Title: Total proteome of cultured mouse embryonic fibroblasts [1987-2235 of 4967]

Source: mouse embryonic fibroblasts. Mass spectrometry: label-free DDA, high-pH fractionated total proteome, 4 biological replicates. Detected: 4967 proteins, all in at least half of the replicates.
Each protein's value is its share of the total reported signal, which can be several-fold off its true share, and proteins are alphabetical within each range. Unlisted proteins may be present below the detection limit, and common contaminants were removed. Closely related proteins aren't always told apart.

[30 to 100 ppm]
Aarsd1 (Alanyl-tRNA editing protein Aarsd1) [Q3THG9]; Abt1 (Activator of basal transcription 1) [Q9QYL7]; Acbd3 (Golgi resident protein GCP60) [Q8BMP6]; Add1 (Alpha-adducin) [Q9QYC0]; Ado (2-aminoethanethiol dioxygenase) [Q6PDY2]; Afdn (Afadin) [Q9QZQ1]; Afg2a (ATPase family gene 2 protein homolog A) [Q3UMC0]; Ago2 (Protein argonaute-2) [Q8CJG0]; Ahctf1 (Protein ELYS) [Q8CJF7]; Ap3b1 (AP-3 complex subunit beta-1) [Q9Z1T1]; Apmap (Adipocyte plasma membrane-associated protein) [Q9D7N9]; Arnt (Aryl hydrocarbon receptor nuclear translocator) [P53762]; Arpc5l (Actin-related protein 2/3 complex subunit 5-like protein) [Q9D898]; Ascc3 (Activating signal cointegrator 1 complex subunit 3) [E9PZJ8]; Ash2l (Set1/Ash2 histone methyltransferase complex subunit ASH2) [Q91X20]; Atad1 (Outer mitochondrial transmembrane helix translocase) [Q9D5T0]; Atg4b (Cysteine protease ATG4B) [Q8BGE6]; Atp6ap1 (V-type proton ATPase subunit S1) [Q9R1Q9]; Atp6v0d1 (V-type proton ATPase subunit d 1) [P51863]; Bcl2l13 (Bcl-2-like protein 13) [P59017]; Bles03 (UPF0696 protein C11orf68 homolog) [Q8VD62]; Bola1 (BolA-like protein 1) [Q9D8S9].
C3 (Complement C3) [P01027]; Ccdc102a (Coiled-coil domain-containing protein 102A) [Q3TMW1]; Ccdc86 (Coiled-coil domain-containing protein 86) [Q9JJ89]; Cdc34 (Ubiquitin-conjugating enzyme E2 R1) [Q8CFI2]; Cdc42ep3 (Cdc42 effector protein 3) [Q9CQC5]; Cds2 (Phosphatidate cytidylyltransferase 2) [Q99L43]; Cip2a (Protein CIP2A) [Q8BWY9]; Ckb (Creatine kinase B-type) [Q04447]; Cmas (N-acylneuraminate cytidylyltransferase) [Q99KK2]; Cnot2 (CCR4-NOT transcription complex subunit 2) [Q8C5L3]; Cnot3 (CCR4-NOT transcription complex subunit 3) [Q8K0V4]; Cnot9 (CCR4-NOT transcription complex subunit 9) [Q9JKY0]; Cnpy3 (Protein canopy homolog 3) [Q9DAU1]; Col6a2 (Collagen alpha-2(VI) chain) [Q02788]; Cpsf2 (Cleavage and polyadenylation specificity factor subunit 2) [O35218]; Cpsf3 (Cleavage and polyadenylation specificity factor subunit 3) [Q9QXK7]; Cpt2 (Carnitine O-palmitoyltransferase 2, mitochondrial) [P52825]; Csnk2a2 (Casein kinase II subunit alpha') [O54833]; Ctbp1 (C-terminal-binding protein 1) [O88712]; Cyb5b (Cytochrome b5 type B) [Q9CQX2]; Czib (CXXC motif containing zinc binding protein) [Q8BHG2]; Dab2 (Disabled homolog 2) [P98078].
Ddx52 (Probable ATP-dependent RNA helicase DDX52) [Q8K301]; Ddx56 (Probable ATP-dependent RNA helicase DDX56) [Q9D0R4]; Dennd2b (DENN domain-containing protein 2B) [Q924W7]; Dlgap5 (Disks large-associated protein 5) [Q8K4R9]; Dnajc10 (DnaJ homolog subfamily C member 10) [Q9DC23]; Dnajc2 (DnaJ homolog subfamily C member 2) [P54103]; Dnajc5 (DnaJ homolog subfamily C member 5) [P60904]; Dock1 (Dedicator of cytokinesis protein 1) [Q8BUR4]; Dph2 (2-(3-amino-3-carboxypropyl)histidine synthase subunit 2) [Q9CR25]; Dynlrb1 (Dynein light chain roadblock-type 1) [P62627]; Echdc2 (Enoyl-CoA hydratase domain-containing protein 2, mitochondrial) [Q3TLP5]; Ehbp1l1 (EH domain-binding protein 1-like protein 1) [Q99MS7]; Eif4a2 (Eukaryotic initiation factor 4A-II) [P10630]; Emc7 (Endoplasmic reticulum membrane protein complex subunit 7) [Q9EP72]; Enoph1 (Enolase-phosphatase E1) [Q8BGB7]; Epm2aip1 (EPM2A-interacting protein 1) [Q8VEH5]; Erlin2 (Erlin-2) [Q8BFZ9]; Ermp1 (Endoplasmic reticulum metallopeptidase 1) [Q3UVK0]; Exoc1 (Exocyst complex component 1) [Q8R3S6]; Exosc10 (Exosome complex component 10) [P56960]; Exosc9 (Exosome complex component RRP45) [Q9JHI7]; Fabp5 (Fatty acid-binding protein 5) [Q05816].
Fam114a1 (Protein Noxp20) [Q9D281]; Flot1 (Flotillin-1) [O08917]; Galnt2 (Polypeptide N-acetylgalactosaminyltransferase 2) [Q6PB93]; Gid8 (Glucose-induced degradation protein 8 homolog) [Q9D7M1]; Gnl2 (Nucleolar GTP-binding protein 2) [Q99LH1]; Gpn1 (GPN-loop GTPase 1) [Q8VCE2]; Gps1 (COP9 signalosome complex subunit 1) [Q99LD4]; Grb10 (Growth factor receptor-bound protein 10) [Q60760]; Gtf2e1 (General transcription factor IIE subunit 1) [Q9D0D5]; Hadh (Hydroxyacyl-coenzyme A dehydrogenase, mitochondrial) [Q61425]; Hdac2 (Histone deacetylase 2) [P70288]; Hdgfl2 (Hepatoma-derived growth factor-related protein 2) [Q3UMU9]; Hmgcl (Hydroxymethylglutaryl-CoA lyase, mitochondrial) [P38060]; Hspa13 (Heat shock 70 kDa protein 13) [Q8BM72]; Htatsf1 (17S U2 SnRNP complex component HTATSF1) [Q8BGC0]; Ifi211 (Interferon-activable protein 211) [P0DOV1]; Ifitm2 (Interferon-induced transmembrane protein 2) [Q99J93]; Irf2bpl (Probable E3 ubiquitin-protein ligase IRF2BPL) [Q8K3X4]; Irgm1 (Immunity-related GTPase family M protein 1) [Q60766]; Kct2 (Keratinocyte-associated transmembrane protein 2) [Q8K201]; Kctd5 (BTB/POZ domain-containing protein KCTD5) [Q8VC57]; Kdm1a (Lysine-specific histone demethylase 1A) [Q6ZQ88].
Kif15 (Kinesin-like protein KIF15) [Q6P9L6]; Kifbp (KIF-binding protein) [Q6ZPU9]; Kirrel1 (Kin of IRRE-like protein 1) [Q80W68]; Knstrn (Small kinetochore-associated protein) [Q9D9Z1]; Kti12 (Protein KTI12 homolog) [Q9D1R2]; Lama5 (Laminin subunit alpha-5) [Q61001]; Lamtor3 (Ragulator complex protein LAMTOR3) [O88653]; Lancl2 (LanC-like protein 2) [Q9JJK2]; Letm1 (Mitochondrial proton/calcium exchanger protein) [Q9Z2I0]; Lrrc58 (Leucine-rich repeat-containing protein 58) [Q3UGP9]; Lsg1 (Large subunit GTPase 1 homolog) [Q3UM18]; Macf1 (Microtubule-actin cross-linking factor 1, isoforms 1/2/3/4) [Q9QXZ0]; Mad1l1 (Mitotic spindle assembly checkpoint protein MAD1) [Q9WTX8]; Magt1 (Dolichyl-diphosphooligosaccharide--protein glycosyltransferase subunit MAGT1) [Q9CQY5]; Map1s (Microtubule-associated protein 1S) [Q8C052]; Map2k2 (Dual specificity mitogen-activated protein kinase kinase 2) [Q63932]; Map3k20 (Mitogen-activated protein kinase kinase kinase 20) [Q9ESL4]; Mcmbp (Mini-chromosome maintenance complex-binding protein) [Q8R3C0]; Mcts1 (Malignant T-cell-amplified sequence 1) [Q9DB27]; Mdc1 (Mediator of DNA damage checkpoint protein 1) [Q5PSV9]; Mdp1 (Magnesium-dependent phosphatase 1) [Q9D967]; Mecr (Enoyl-[acyl-carrier-protein] reductase, mitochondrial) [Q9DCS3].
Mical1 ([F-actin]-monooxygenase MICAL1) [Q8VDP3]; Micall2 (MICAL-like protein 2) [Q3TN34]; Mmtag2 (Multiple myeloma tumor-associated protein 2 homolog) [Q99LX5]; Mphosph10 (U3 small nucleolar ribonucleoprotein protein MPP10) [Q810V0]; Mpi (Mannose-6-phosphate isomerase) [Q924M7]; Mrc2 (C-type mannose receptor 2) [Q64449]; Mrpl13 (Large ribosomal subunit protein uL13m) [Q9D1P0]; Mrpl2 (Large ribosomal subunit protein uL2m) [Q9D773]; Mrpl37 (Large ribosomal subunit protein mL37) [Q921S7]; Mrpl46 (Large ribosomal subunit protein mL46) [Q9EQI8]; Mrps2 (Small ribosomal subunit protein uS2m) [Q924T2]; Mrps21 (Small ribosomal subunit protein bS21m) [P58059]; Mrps26 (Small ribosomal subunit protein mS26) [Q80ZS3]; Mrps34 (Small ribosomal subunit protein mS34) [Q9JIK9]; Mxra8 (Matrix remodeling-associated protein 8) [Q9DBV4]; Nab2 (NGFI-A-binding protein 2) [Q61127]; Naxd (ATP-dependent (S)-NAD(P)H-hydrate dehydratase) [Q9CZ42]; Nemf (Ribosome quality control complex subunit NEMF) [Q8CCP0]; Nhlrc2 (NHL repeat-containing protein 2) [Q8BZW8]; Nol10 (Nucleolar protein 10) [Q5RJG1]; Nol8 (Nucleolar protein 8) [Q3UHX0]; Nop14 (Nucleolar protein 14) [Q8R3N1].
Nop53 (Ribosome biogenesis protein NOP53) [Q8BK35]; Npr3 (Atrial natriuretic peptide receptor 3) [P70180]; Nsa2 (Ribosome biogenesis protein NSA2 homolog) [Q9CR47]; Nt5c2 (Cytosolic purine 5'-nucleotidase) [Q3V1L4]; Nt5c3b (7-methylguanosine phosphate-specific 5'-nucleotidase) [Q3UFY7]; Nudt2 (Bis(5'-nucleosyl)-tetraphosphatase [asymmetrical]) [P56380]; Nudt3 (Diphosphoinositol polyphosphate phosphohydrolase 1) [Q9JI46]; Nup58 (Nucleoporin p58/p45) [Q8R332]; Nutf2 (Nuclear transport factor 2) [P61971]; Paf1 (RNA polymerase II-associated factor 1 homolog) [Q8K2T8]; Pakap (PALM2-AKAP2 fusion protein) [O54931]; Palm (Paralemmin-1) [Q9Z0P4]; Papola (Poly(A) polymerase alpha) [Q61183]; Pard3 (Partitioning defective 3 homolog) [Q99NH2]; Parp3 (Protein mono-ADP-ribosyltransferase PARP3) [Q3ULW8]; Pcyt1a (Choline-phosphate cytidylyltransferase A) [P49586]; Pex5 (Peroxisomal targeting signal 1 receptor) [O09012]; Phax (Phosphorylated adapter RNA export protein) [Q9JJT9]; Pigk (GPI-anchor transamidase) [Q9CXY9]; Pih1d1 (PIH1 domain-containing protein 1) [Q9CQJ2]; Plin2 (Perilipin-2) [P43883]; Plin3 (Perilipin-3) [Q9DBG5].
Plpbp (Pyridoxal phosphate homeostasis protein) [Q9Z2Y8]; Plxna1 (Plexin-A1) [P70206]; Pnkp (Bifunctional polynucleotide phosphatase/kinase) [Q9JLV6]; Pofut2 (GDP-fucose protein O-fucosyltransferase 2) [Q8VHI3]; Poglut3 (Protein O-glucosyltransferase 3) [G5E897]; Pola2 (DNA polymerase alpha subunit B) [P33611]; Pold1 (DNA polymerase delta catalytic subunit) [P52431]; Polr1a (DNA-directed RNA polymerase I subunit RPA1) [O35134]; Ppig (Peptidyl-prolyl cis-trans isomerase G) [A2AR02]; Ppil1 (Peptidyl-prolyl cis-trans isomerase-like 1) [Q9D0W5]; Ppp1cc (Serine/threonine-protein phosphatase PP1-gamma catalytic subunit) [P63087]; Ppp3cb (Serine/threonine-protein phosphatase 2B catalytic subunit beta isoform) [P48453]; Ppp4r2 (Serine/threonine-protein phosphatase 4 regulatory subunit 2) [Q0VGB7]; Pqbp1 (Polyglutamine-binding protein 1) [Q91VJ5]; Prps2 (Ribose-phosphate pyrophosphokinase 2) [Q9CS42]; Prrc2b (Protein PRRC2B) [Q7TPM1]; Psmg1 (Proteasome assembly chaperone 1) [Q9JK23]; Ptbp2 (Polypyrimidine tract-binding protein 2) [Q91Z31]; Ptpra (Receptor-type tyrosine-protein phosphatase alpha) [P18052]; Q6PIU9 (Uncharacterized protein FLJ45252 homolog); Rab31 (Ras-related protein Rab-31) [Q921E2]; Rab8b (Ras-related protein Rab-8B) [P61028].
Rab9a (Ras-related protein Rab-9A) [Q9R0M6]; Racgap1 (Rac GTPase-activating protein 1) [Q9WVM1]; Rai14 (Ankycorbin) [Q9EP71]; Rbm22 (Pre-mRNA-splicing factor RBM22) [Q8BHS3]; Rcl1 (RNA 3'-terminal phosphate cyclase-like protein) [Q9JJT0]; Rhot1 (Mitochondrial Rho GTPase 1) [Q8BG51]; Ric8a (Chaperone Ric-8A) [Q3TIR3]; Rif1 (Telomere-associated protein RIF1) [Q6PR54]; Ripk3 (Receptor-interacting serine/threonine-protein kinase 3) [Q9QZL0]; Rnf2 (E3 ubiquitin-protein ligase RING2) [Q9CQJ4]; Rnmt (mRNA cap guanine-N(7) methyltransferase) [Q9D0L8]; Rpl37a (Large ribosomal subunit protein eL43) [P61514]; Sap18 (Histone deacetylase complex subunit SAP18) [O55128]; Scaf4 (SR-related and CTD-associated factor 4) [Q7TSH6]; Scrib (Protein scribble homolog) [Q80U72]; Scrn2 (Secernin-2) [Q8VCA8]; Scyl1 (N-terminal kinase-like protein) [Q9EQC5]; Scyl2 (SCY1-like protein 2) [Q8CFE4]; Sh3glb2 (Endophilin-B2) [Q8R3V5]; Sh3kbp1 (SH3 domain-containing kinase-binding protein 1) [Q8R550]; Sh3pxd2a (SH3 and PX domain-containing protein 2A) [O89032]; Smap1 (Stromal membrane-associated protein 1) [Q91VZ6].
Smc6 (Structural maintenance of chromosomes protein 6) [Q924W5]; Smndc1 (Survival of motor neuron-related-splicing factor 30) [Q8BGT7]; Smyd5 (Protein-lysine N-trimethyltransferase SMYD5) [Q3TYX3]; Sod2 (Superoxide dismutase [Mn], mitochondrial) [P09671]; Srpk1 (SRSF protein kinase 1) [O70551]; Ssu72 (RNA polymerase II subunit A C-terminal domain phosphatase SSU72) [Q9CY97]; Stag2 (Cohesin subunit SA-2) [O35638]; Stat3 (Signal transducer and activator of transcription 3) [P42227]; Suclg1 (Succinate--CoA ligase [ADP/GDP-forming] subunit alpha, mitochondrial) [Q9WUM5]; Swap70 (Switch-associated protein 70) [Q6A028]; Taf6 (Transcription initiation factor TFIID subunit 6) [Q62311]; Tbl1x (F-box-like/WD repeat-containing protein TBL1X) [Q9QXE7]; Tex10 (Testis-expressed protein 10) [Q3URQ0]; Thoc2 (THO complex subunit 2) [B1AZI6]; Tial1 (Nucleolysin TIAR) [P70318]; Timeless (Protein timeless homolog) [Q9R1X4]; Tma16 (Translation machinery-associated protein 16) [Q9CR02]; Tmem131 (Transmembrane protein 131) [O70472]; Tns3 (Tensin-3) [Q5SSZ5]; Tpx2 (Targeting protein for Xklp2) [A2APB8]; Tram1 (Translocating chain-associated membrane protein 1) [Q91V04]; Trim16 (Tripartite motif-containing protein 16) [Q99PP9].
Trmt61a (tRNA (adenine(58)-N(1))-methyltransferase catalytic subunit TRMT61A) [Q80XC2]; Tubb2b (Tubulin beta-2B chain) [Q9CWF2]; Ube2o ((E3-independent) E2 ubiquitin-conjugating enzyme UBE2O) [Q6ZPJ3]; Ube2v1 (Ubiquitin-conjugating enzyme E2 variant 1) [Q9CZY3]; Ube2z (Ubiquitin-conjugating enzyme E2 Z) [Q3UE37]; Ube3c (Ubiquitin-protein ligase E3C) [Q80U95]; Uck2 (Uridine-cytidine kinase 2) [Q99PM9]; Utp11 (Probable U3 small nucleolar RNA-associated protein 11) [Q9CZJ1]; Utp14a (U3 small nucleolar RNA-associated protein 14 homolog A) [Q640M1]; Utp3 (Something about silencing protein 10) [Q9JI13]; Utp4 (U3 small nucleolar RNA-associated protein 4 homolog) [Q8R2N2]; Vps28 (Vacuolar protein sorting-associated protein 28 homolog) [Q9D1C8]; Vps4b (Vacuolar protein sorting-associated protein 4B) [P46467]; Vwa5a (von Willebrand factor A domain-containing protein 5A) [Q99KC8]; Washc5 (WASH complex subunit 5) [Q8C2E7]; Wdr33 (pre-mRNA 3' end processing protein WDR33) [Q8K4P0]; Wdr4 (tRNA (guanine-N(7)-)-methyltransferase non-catalytic subunit WDR4) [Q9EP82]; Wdr5 (WD repeat-containing protein 5) [P61965]; Wdr82 (WD repeat-containing protein 82) [Q8BFQ4]; Wnk1 (Serine/threonine-protein kinase WNK1) [P83741]; Xpo7 (Exportin-7) [Q9EPK7]; Xrcc5 (X-ray repair cross-complementing protein 5) [P27641].
Xrcc6 (X-ray repair cross-complementing protein 6) [P23475]; Xrn1 (5'-3' exoribonuclease 1) [P97789]; Xxylt1 (Xyloside xylosyltransferase 1) [Q3U4G3]; Yars2 (Tyrosine--tRNA ligase, mitochondrial) [Q8BYL4]; Yrdc (Threonylcarbamoyl-AMP synthase) [Q3U5F4]; Zc3h18 (Zinc finger CCCH domain-containing protein 18) [Q0P678]; Zfp36l2 (mRNA decay activator protein ZFP36L2) [P23949].